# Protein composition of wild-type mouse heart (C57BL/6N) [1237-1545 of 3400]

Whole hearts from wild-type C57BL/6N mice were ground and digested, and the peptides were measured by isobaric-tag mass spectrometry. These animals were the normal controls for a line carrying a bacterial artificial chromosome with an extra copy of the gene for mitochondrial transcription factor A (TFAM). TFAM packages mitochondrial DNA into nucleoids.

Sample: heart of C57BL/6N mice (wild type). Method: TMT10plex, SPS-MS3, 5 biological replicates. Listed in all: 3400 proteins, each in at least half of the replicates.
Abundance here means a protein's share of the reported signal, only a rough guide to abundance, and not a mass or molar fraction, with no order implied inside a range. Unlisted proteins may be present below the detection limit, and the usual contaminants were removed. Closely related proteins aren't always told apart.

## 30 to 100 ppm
1110002E22Rik (Uncharacterized protein C4orf54 homolog) [E0CYV9]; Aarsd1 (Alanyl-tRNA editing protein Aarsd1) [Q3THG9]; Abcb8 (Mitochondrial potassium channel ATP-binding subunit) [Q9CXJ4]; Abce1 (ATP-binding cassette sub-family E member 1) [P61222]; Abcf2 (ATP-binding cassette sub-family F member 2) [Q99LE6]; Ablim2 (Actin-binding LIM protein 2) [Q8BL65]; Acad11 (Acyl-CoA dehydrogenase family member 11) [Q80XL6]; Acp6 (Lysophosphatidic acid phosphatase type 6) [Q8BP40]; Adamtsl5 (ADAMTS-like 5) [D3Z689]; Add3 (Gamma-adducin) [Q9QYB5]; Aga (N(4)-(beta-N-acetylglucosaminyl)-L-asparaginase) [Q64191]; Agk (Acylglycerol kinase, mitochondrial) [Q9ESW4]; Agrn (Agrin) [A2ASQ1]; Ahsa1 (Activator of 90 kDa heat shock protein ATPase homolog 1) [Q8BK64]; Akap6 (A-kinase anchor protein 6) [E9Q9K8]; Akap9 (A-kinase anchor protein 9) [Q70FJ1]; Aldh1l2 (Mitochondrial 10-formyltetrahydrofolate dehydrogenase) [Q8K009]; Alpk2 (Alpha-protein kinase 2) [Q91ZB0]; Alpk3 (Alpha-protein kinase 3) [Q924C5]; Anp32e (Acidic leucine-rich nuclear phosphoprotein 32 family member E) [P97822]; Ap1b1 (AP-1 complex subunit beta-1) [O35643]; Ap3d1 (AP-3 complex subunit delta-1) [O54774]; Appl1 (DCC-interacting protein 13-alpha) [Q8K3H0]; Arfgap1 (ADP-ribosylation factor GTPase-activating protein 1) [Q9EPJ9]; Arfgap2 (ADP-ribosylation factor GTPase-activating protein 2) [Q99K28]; Armc1 (Armadillo repeat-containing protein 1) [Q9D7A8]; Arpin (Arpin) [Q9D0A3].
As3mt (Arsenite methyltransferase) [Q91WU5]; Atf6b (Cyclic AMP-dependent transcription factor ATF-6 beta) [O35451]; Atp5mj (ATP synthase F(0) complex subunit j, mitochondrial) [P56379]; Atp6v1d (V-type proton ATPase subunit D) [P57746]; Bag2 (BAG family molecular chaperone regulator 2) [Q91YN9]; Bag6 (Large proline-rich protein BAG6) [Q9Z1R2]; Bcl2l13 (Bcl-2-like protein 13) [P59017]; Bola3 (BolA-like protein 3) [Q8CEI1]; Bzw2 (eIF5-mimic protein 1) [Q91VK1]; C4b (Complement C4-B) [P01029]; Capza2 (F-actin-capping protein subunit alpha-2) [P47754]; Caskin2 (Caskin-2) [Q8VHK1]; Ccdc124 (Coiled-coil domain-containing protein 124) [Q9D8X2]; Ccdc22 (Coiled-coil domain-containing protein 22) [Q9JIG7]; Ccdc51 (Mitochondrial potassium channel) [Q3URS9]; Ccdc93 (Coiled-coil domain-containing protein 93) [Q7TQK5]; Cd34 (Hematopoietic progenitor cell antigen CD34) [Q64314]; Cd36 (Platelet glycoprotein 4) [Q08857]; Cdc42bpb (Serine/threonine-protein kinase MRCK beta) [Q7TT50]; Cdv3 (Protein CDV3) [Q4VAA2]; Cenpv (Centromere protein V) [Q9CXS4]; Chchd2 (Coiled-coil-helix-coiled-coil-helix domain-containing protein 2) [Q9D1L0]; Chmp1a (Charged multivesicular body protein 1a) [Q921W0]; Chmp2a (Charged multivesicular body protein 2a) [Q9DB34]; Chp1 (Calcineurin B homologous protein 1) [P61022]; Clasp2 (CLIP-associating protein 2) [Q8BRT1]; Clic5 (Chloride intracellular channel protein 5) [Q8BXK9].
Clint1 (Clathrin interactor 1) [Q99KN9]; Clta (Clathrin light chain A) [O08585]; Cmas (N-acylneuraminate cytidylyltransferase) [Q99KK2]; Coa6 (Cytochrome c oxidase assembly factor 6 homolog) [Q8BGD8]; Col4a1 (Collagen alpha-1(IV) chain) [P02463]; Copa (Coatomer subunit alpha) [Q8CIE6]; Copb1 (Coatomer subunit beta) [Q9JIF7]; Copb2 (Coatomer subunit beta') [O55029]; Cope (Coatomer subunit epsilon) [O89079]; Cops5 (COP9 signalosome complex subunit 5) [O35864]; Cox20 (Cytochrome c oxidase assembly protein COX20, mitochondrial) [Q9D7J4]; Cpox (Oxygen-dependent coproporphyrinogen-III oxidase, mitochondrial) [P36552]; Crkl (Crk-like protein) [P47941]; Cspg4 (Chondroitin sulfate proteoglycan 4) [Q8VHY0]; Ctbp1 (C-terminal-binding protein 1) [O88712]; Cul3 (Cullin-3) [Q9JLV5]; Cyb5r1 (NADH-cytochrome b5 reductase 1) [Q9DB73]; Ddah2 (Putative hydrolase DDAH2) [Q99LD8]; Ddb1 (DNA damage-binding protein 1) [Q3U1J4]; Ddx6 (Probable ATP-dependent RNA helicase DDX6) [P54823]; Denr (Density-regulated protein) [Q9CQJ6]; Dhdh (Trans-1,2-dihydrobenzene-1,2-diol dehydrogenase) [Q9DBB8]; Dhrs1 (Dehydrogenase/reductase SDR family member 1) [Q99L04]; Dnajc7 (DnaJ homolog subfamily C member 7) [Q9QYI3]; Dut (Deoxyuridine 5'-triphosphate nucleotidohydrolase) [Q9CQ43]; Dync1li2 (Cytoplasmic dynein 1 light intermediate chain 2) [Q6PDL0]; Dysf (Dysferlin) [Q9ESD7].
Ears2 (Nondiscriminating glutamyl-tRNA synthetase EARS2, mitochondrial) [Q9CXJ1]; Eif1 (Eukaryotic translation initiation factor 1) [P48024]; Eif3d (Eukaryotic translation initiation factor 3 subunit D) [O70194]; Eif3h (Eukaryotic translation initiation factor 3 subunit H) [Q91WK2]; Eif4a2 (Eukaryotic initiation factor 4A-II) [P10630]; Eif4g2 (Eukaryotic translation initiation factor 4 gamma 2) [Q62448]; Eif4h (Eukaryotic translation initiation factor 4H) [Q9WUK2]; Eif5 (Eukaryotic translation initiation factor 5) [P59325]; Elavl1 (ELAV-like protein 1) [P70372]; Eloc (Elongin-C) [P83940]; Emc2 (ER membrane protein complex subunit 2) [Q9CRD2]; Emilin2 (EMILIN-2) [Q8K482]; Ensa (Alpha-endosulfine) [P60840]; Epn1 (Epsin-1) [Q80VP1]; Eps15l1 (Epidermal growth factor receptor substrate 15-like 1) [Q60902]; Faf1 (FAS-associated factor 1) [P54731]; FAM120A (Constitutive coactivator of PPAR-gamma-like protein 1) [Q6A0A9]; Fam210a (Protein FAM210A) [Q8BGY7]; Fbp2 (Fructose-1,6-bisphosphatase isozyme 2) [P70695]; Fbxo40 (F-box only protein 40) [P62932]; Fdx2 (Ferredoxin-2, mitochondrial) [Q9CPW2]; Fgf1 (Fibroblast growth factor 1) [P61148]; Fis1 (Mitochondrial fission 1 protein) [Q9CQ92]; Fkbp1a (Peptidyl-prolyl cis-trans isomerase FKBP1A) [P26883]; Flii (Protein flightless-1 homolog) [Q9JJ28]; Flot1 (Flotillin-1) [O08917]; Flot2 (Flotillin-2) [Q60634].
Fn3k (Fructosamine-3-kinase) [Q9ER35]; Fscn1 (Fascin) [Q61553]; Fyttd1 (UAP56-interacting factor) [Q91Z49]; G3bp2 (Ras GTPase-activating protein-binding protein 2) [P97379]; Gbe1 (1,4-alpha-glucan-branching enzyme) [Q9D6Y9]; Gcsh (Glycine cleavage system H protein, mitochondrial) [Q91WK5]; Gdi1 (Rab GDP dissociation inhibitor alpha) [P50396]; Gja1 (Gap junction alpha-1 protein) [P23242]; Glrx2 (Glutaredoxin-2, mitochondrial) [Q923X4]; Gnb2 (Guanine nucleotide-binding protein G(I)/G(S)/G(T) subunit beta-2) [P62880]; Gng11 (Guanine nucleotide-binding protein G(I)/G(S)/G(O) subunit gamma-11) [P61953]; Gpd1l (Glycerol-3-phosphate dehydrogenase 1-like protein) [Q3ULJ0]; Gpd2 (Glycerol-3-phosphate dehydrogenase, mitochondrial) [Q64521]; Gripap1 (GRIP1-associated protein 1) [Q8VD04]; Gsk3b (Glycogen synthase kinase-3 beta) [Q9WV60]; Gstt1 (Glutathione S-transferase theta-1) [Q64471]; Gtpbp1 (GTP-binding protein 1) [O08582]; Guf1 (Translation factor Guf1, mitochondrial) [Q8C3X4]; Guk1 (Guanylate kinase) [Q64520]; H2bc21 (Histone H2B type 2-E) [Q64524]; Hccs (Holocytochrome c-type synthase) [P53702]; Hdhd2 (Haloacid dehalogenase-like hydrolase domain-containing protein 2) [Q3UGR5]; Hip1 (Huntingtin-interacting protein 1) [Q8VD75]; Hmgn2 (Non-histone chromosomal protein HMG-17) [P09602]; Hnmt (Histamine N-methyltransferase) [Q91VF2]; Hnrnph1 (Heterogeneous nuclear ribonucleoprotein H) [O35737]; Hnrnph3 (Heterogeneous nuclear ribonucleoprotein H3) [D3Z3N4].
Htra2 (Serine protease HTRA2, mitochondrial) [Q9JIY5]; Iba57 (Iron-sulfur cluster assembly factor IBA57, mitochondrial) [Q8CAK1]; Inppl1 (Phosphatidylinositol 3,4,5-trisphosphate 5-phosphatase 2) [Q6P549]; Isca2 (Iron-sulfur cluster assembly 2 homolog, mitochondrial) [Q9DCB8]; Itga7 (Integrin alpha-7) [Q61738]; Itsn1 (Intersectin-1) [Q9Z0R4]; Kank2 (KN motif and ankyrin repeat domain-containing protein 2) [Q8BX02]; Kank3 (KN motif and ankyrin repeat domain-containing protein 3) [Q9Z1P7]; Khdrbs3 (KH domain-containing, RNA-binding, signal transduction-associated protein 3) [Q9R226]; Kif1c (Kinesin-like protein KIF1C) [O35071]; Klhl41 (Kelch-like protein 41) [A2AUC9]; Kng2 (Kininogen 2) [Q6S9I0]; Krt19 (Keratin, type I cytoskeletal 19) [P19001]; L2hgdh (L-2-hydroxyglutarate dehydrogenase, mitochondrial) [Q91YP0]; Lgals3 (Galectin-3) [P16110]; Lin7c (Protein lin-7 homolog C) [O88952]; Lnpep (Leucyl-cystinyl aminopeptidase) [Q8C129]; Lrg1 (Leucine-rich HEV glycoprotein) [Q91XL1]; Lsm6 (U6 snRNA-associated Sm-like protein LSm6) [P62313]; Ltbp4 (Latent-transforming growth factor beta-binding protein 4) [Q8K4G1]; Lyrm7 (Complex III assembly factor LYRM7) [Q9DA03]; Map1b (Microtubule-associated protein 1B) [P14873]; Map2k2 (Dual specificity mitogen-activated protein kinase kinase 2) [Q63932]; Map2k3 (Dual specificity mitogen-activated protein kinase kinase 3) [O09110]; Mapre3 (Microtubule-associated protein RP/EB family member 3) [Q6PER3]; Mars1 (Methionine--tRNA ligase, cytoplasmic) [Q68FL6]; Mat2a (S-adenosylmethionine synthase isoform type-2) [Q3THS6].
Mat2b (Methionine adenosyltransferase 2 subunit beta) [Q99LB6]; Mcat (Malonyl-CoA-acyl carrier protein transacylase, mitochondrial) [Q8R3F5]; Mcur1 (Mitochondrial calcium uniporter regulator 1) [Q9CXD6]; Mff (Mitochondrial fission factor) [Q6PCP5]; Micos10 (MICOS complex subunit Mic10) [Q7TNS2]; Mif (Macrophage migration inhibitory factor) [P34884]; Mlf1 (Myeloid leukemia factor 1) [Q9QWV4]; Mlycd (Malonyl-CoA decarboxylase, mitochondrial) [Q99J39]; Mmaa (Methylmalonic aciduria type A homolog, mitochondrial) [Q8C7H1]; Mmrn2 (Multimerin-2) [A6H6E2]; Mrpl10 (Large ribosomal subunit protein uL10m) [Q3TBW2]; Mrpl15 (Large ribosomal subunit protein uL15m) [Q9CPR5]; Mrpl17 (Large ribosomal subunit protein bL17m) [Q9D8P4]; Mrpl19 (Large ribosomal subunit protein bL19m) [Q9D338]; Mrpl23 (Large ribosomal subunit protein uL23m) [O35972]; Mrpl40 (Large ribosomal subunit protein mL40) [Q9Z2Q5]; Mrpl41 (Large ribosomal subunit protein mL41) [Q9CQN7]; Mrpl44 (Large ribosomal subunit protein mL44) [Q9CY73]; Mrpl49 (Large ribosomal subunit protein mL49) [Q9CQ40]; Mrpl57 (Large ribosomal subunit protein mL63) [Q9CQF8]; Mrps16 (Small ribosomal subunit protein bS16m) [Q9CPX7]; Mtatp8 (ATP synthase F(0) complex subunit 8) [P03930]; Mtdh (Protein LYRIC) [Q80WJ7]; Mtm1 (Myotubularin) [Q9Z2C5]; Myl12b (Myosin regulatory light chain 12B) [Q3THE2]; Naa50 (N-alpha-acetyltransferase 50) [Q6PGB6]; Nap1l1 (Nucleosome assembly protein 1-like 1) [P28656].
Napa (Alpha-soluble NSF attachment protein) [Q9DB05]; Nceh1 (Neutral cholesterol ester hydrolase 1) [Q8BLF1]; Ndufb3 (NADH dehydrogenase [ubiquinone] 1 beta subcomplex subunit 3) [Q9CQZ6]; Nmt1 (Glycylpeptide N-tetradecanoyltransferase 1) [O70310]; Npepl1 (Probable aminopeptidase NPEPL1) [Q6NSR8]; Nub1 (NEDD8 ultimate buster 1) [P54729]; Nubpl (Iron-sulfur cluster transfer protein NUBPL) [Q9CWD8]; Nudt12 (NAD-capped RNA hydrolase NUDT12) [Q9DCN1]; Nudt2 (Bis(5'-nucleosyl)-tetraphosphatase [asymmetrical]) [P56380]; Nudt9 (ADP-ribose pyrophosphatase, mitochondrial) [Q8BVU5]; Orm1 (Alpha-1-acid glycoprotein 1) [Q60590]; Oxnad1 (Oxidoreductase NAD-binding domain-containing protein 1) [Q8VE38]; Pcbd2 (Pterin-4-alpha-carbinolamine dehydratase 2) [Q9CZL5]; Pcbp2 (Poly(rC) binding protein 2) [A0A2R8VHP9]; Pcnt (Pericentrin) [P48725]; Pcp4l1 (Purkinje cell protein 4-like protein 1) [Q6W8Q3]; Pcyt1a (Choline-phosphate cytidylyltransferase A) [P49586]; Pdcd5 (Programmed cell death protein 5) [P56812]; Pdk1 ([Pyruvate dehydrogenase (acetyl-transferring)] kinase isozyme 1, mitochondrial) [Q8BFP9]; Pdk4 ([Pyruvate dehydrogenase (acetyl-transferring)] kinase isozyme 4, mitochondrial) [O70571]; Pdlim3 (PDZ and LIM domain protein 3) [O70209]; Pdlim4 (PDZ and LIM domain protein 4) [P70271]; Pdpr (Pyruvate dehydrogenase phosphatase regulatory subunit, mitochondrial) [Q7TSQ8]; Pfdn2 (Prefoldin subunit 2) [O70591]; Pfdn5 (Prefoldin subunit 5) [Q9WU28]; Pgm5 (Phosphoglucomutase-like protein 5) [Q8BZF8]; Phldb1 (Pleckstrin homology-like domain family B member 1) [Q6PDH0].
Phyh (Phytanoyl-CoA dioxygenase, peroxisomal) [O35386]; Pitpnb (Phosphatidylinositol transfer protein beta isoform) [P53811]; Plcd1 (1-phosphatidylinositol 4,5-bisphosphate phosphodiesterase delta-1) [Q8R3B1]; Plekha6 (Pleckstrin homology domain-containing family A member 6) [Q7TQG1]; Pm20d2 (Xaa-Arg dipeptidase) [A3KG59]; Ppat (Amidophosphoribosyltransferase) [Q8CIH9]; Ppil1 (Peptidyl-prolyl cis-trans isomerase-like 1) [Q9D0W5]; Ppip5k2 (Inositol hexakisphosphate and diphosphoinositol-pentakisphosphate kinase) [E9Q9J4]; Ppl (Periplakin) [Q9R269]; Ppp2r2a (Serine/threonine-protein phosphatase 2A 55 kDa regulatory subunit B alpha isoform) [Q6P1F6]; Prkacb (cAMP-dependent protein kinase catalytic subunit beta) [P68181]; Prpf19 (Pre-mRNA-processing factor 19) [Q99KP6]; Prps1 (Ribose-phosphate pyrophosphokinase 1) [Q9D7G0]; Prune2 (Protein prune homolog 2) [Q52KR3]; Prxl2a (Peroxiredoxin-like 2A) [Q9CYH2]; Prxl2b (Prostamide/prostaglandin F synthase) [Q9DB60]; Psap (Prosaposin) [Q61207]; Psma5 (Proteasome subunit alpha type-5) [Q9Z2U1]; Psmb2 (Proteasome subunit beta type-2) [Q9R1P3]; Psmd12 (26S proteasome non-ATPase regulatory subunit 12) [Q9D8W5]; Psmd13 (26S proteasome non-ATPase regulatory subunit 13) [Q9WVJ2]; Psmd6 (26S proteasome non-ATPase regulatory subunit 6) [Q99JI4]; Ptgr3 (Prostaglandin reductase-3) [Q8BGC4]; Ptrh2 (Peptidyl-tRNA hydrolase 2, mitochondrial) [Q8R2Y8]; Pycr3 (Pyrroline-5-carboxylate reductase 3) [Q9DCC4]; Q6PIU9 (Uncharacterized protein FLJ45252 homolog); Qki (KH domain-containing RNA-binding protein QKI) [Q9QYS9].
Rab2a (Ras-related protein Rab-2A) [P53994]; Rabep1 (Rab GTPase-binding effector protein 1) [O35551]; Rac1/Rac3 (Ras-related C3 botulinum toxin substrate 1) [P63001]; Rack1 (Small ribosomal subunit protein RACK1) [P68040]; Rad23a (UV excision repair protein RAD23 homolog A) [P54726]; Ranbp3 (Ran-binding protein 3) [Q9CT10]; Rbm20 (RNA-binding protein 20) [Q3UQS8]; Rcsd1 (CapZ-interacting protein) [Q3UZA1]; Rilp (Rab-interacting lysosomal protein) [Q5ND29]; Rps15 (Small ribosomal subunit protein uS19) [P62843]; Rpusd4 (Pseudouridylate synthase RPUSD4, mitochondrial) [Q9CWX4]; Rrp12 (RRP12-like protein) [Q6P5B0]; Sars1 (Serine--tRNA ligase, cytoplasmic) [Q8C483]; Sco1 (Protein SCO1 homolog, mitochondrial) [Q5SUC9]; Sdhaf2 (Succinate dehydrogenase assembly factor 2, mitochondrial) [Q8C6I2]; Sec16a (Protein transport protein Sec16A) [E9QAT4]; Sec23ip (SEC23-interacting protein) [Q6NZC7]; Serpina3n (Serine protease inhibitor A3N) [Q91WP6]; Sh3gl1 (Endophilin-A2) [Q62419]; Shank3 (SH3 and multiple ankyrin repeat domains protein 3) [Q4ACU6]; Slain2 (SLAIN motif-containing protein 2) [Q8CI08]; Slc25a22 (Mitochondrial glutamate carrier 1) [Q9D6M3]; Slc25a42 (Mitochondrial coenzyme A transporter SLC25A42) [Q8R0Y8]; Slc27a1 (Long-chain fatty acid transport protein 1) [Q60714]; Slc8a1 (Sodium/calcium exchanger 1) [P70414]; Snap29 (Synaptosomal-associated protein 29) [Q9ERB0]; Snrnp200 (U5 small nuclear ribonucleoprotein 200 kDa helicase) [Q6P4T2].
Snrpn/Snrpb (Small nuclear ribonucleoprotein-associated protein N) [P63163]; Snu13 (NHP2-like protein 1) [Q9D0T1]; Snx1 (Sorting nexin-1) [Q9WV80]; Snx12 (Sorting nexin-12) [O70493]; Snx6 (Sorting nexin-6) [Q6P8X1]; Sqstm1 (Sequestosome-1) [Q64337]; Srsf2 (Serine/arginine-rich splicing factor 2) [Q62093]; Srsf3 (Serine/arginine-rich splicing factor 3) [P84104]; Srsf6 (Serine/arginine-rich splicing factor 6) [Q3TWW8]; Stom (Stomatin) [P54116]; Stoml2 (Stomatin-like protein 2, mitochondrial) [Q99JB2]; Sugt1 (Protein SGT1 homolog) [Q9CX34]; Sync (Syncoilin) [Q9EPM5]; Tars3 (Threonine--tRNA ligase 2, cytoplasmic) [Q8BLY2]; Tfg (TFG protein) [Q9Z1A1]; Timm10b (Mitochondrial import inner membrane translocase subunit Tim10 B) [Q9WV96]; Timm23 (Mitochondrial import inner membrane translocase subunit Tim23) [Q9WTQ8]; Timm50 (Mitochondrial import inner membrane translocase subunit TIM50) [Q9D880]; Tmx3 (Protein disulfide-isomerase TMX3) [Q8BXZ1]; Tom1l2 (TOM1-like protein 2) [Q5SRX1]; Tpp1 (Tripeptidyl-peptidase 1) [O89023]; Trip11 (Thyroid hormone receptor interactor 11) [E9Q512]; Tsc22d4 (TSC22 domain family protein 4) [Q9EQN3]; Tsg101 (Tumor susceptibility gene 101 protein) [Q61187]; Tuba8 (Tubulin alpha-8 chain) [Q9JJZ2]; Tubb5 (Tubulin beta-5 chain) [P99024]; Twf2 (Twinfilin-2) [Q9Z0P5].
Txn2 (Thioredoxin, mitochondrial) [P97493]; Txnrd1 (Thioredoxin reductase 1, cytoplasmic) [Q9JMH6]; Uba2 (SUMO-activating enzyme subunit 2) [Q9Z1F9]; Ube2d3 (Ubiquitin-conjugating enzyme E2 D3) [P61079]; Uchl5 (Ubiquitin carboxyl-terminal hydrolase isozyme L5) [Q9WUP7]; Ufd1 (Ubiquitin recognition factor in ER-associated degradation protein 1) [P70362]; Usp15 (Ubiquitin carboxyl-terminal hydrolase 15) [Q8R5H1]; Vps26a (Vacuolar protein sorting-associated protein 26A) [P40336]; Vwa1 (von Willebrand factor A domain-containing protein 1) [Q8R2Z5]; Wars2 (Tryptophan--tRNA ligase, mitochondrial) [Q9CYK1]; Wfs1 (Wolframin) [P56695]; Xpnpep1 (Xaa-Pro aminopeptidase 1) [Q6P1B1].